# Benzoylecgonine

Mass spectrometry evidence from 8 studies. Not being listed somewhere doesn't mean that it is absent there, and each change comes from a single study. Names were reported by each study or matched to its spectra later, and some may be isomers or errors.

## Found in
  blood serum (Homo sapiens) [3 studies]
  blood plasma (Homo sapiens) [2 studies]
  coastal seawater (microbial community) [1 study]
  river water (microbial community) [1 study]

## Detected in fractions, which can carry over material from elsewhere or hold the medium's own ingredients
  river water, PPL-extractable dissolved organic matter (microbial community) [1 study]